# Equus caballus NADH dehydrogenase [ubiquinone] 1 alpha subcomplex subunit 12 (NDUFA12)

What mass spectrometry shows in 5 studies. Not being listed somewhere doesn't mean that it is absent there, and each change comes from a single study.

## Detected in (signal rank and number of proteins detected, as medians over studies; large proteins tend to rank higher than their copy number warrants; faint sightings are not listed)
right ventricle [rank 260 of 4600 (1 study)]
left ventricle [rank 230 of 3600 (2 studies, 210 to 260)]
right atrium [rank 290 of 3900 (2 studies, 280 to 300)]
left atrium [rank 290 of 3100 (3 studies, 260 to 300)]
deep digital flexor tendon [rank 1300 of 3900 (1 study)]
superficial digital flexor tendon [rank 1600 of 4600 (1 study)]
common digital extensor tendon [rank 1600 of 3800 (1 study)]
myofibroblasts [rank 1500 of 3200 (1 study)]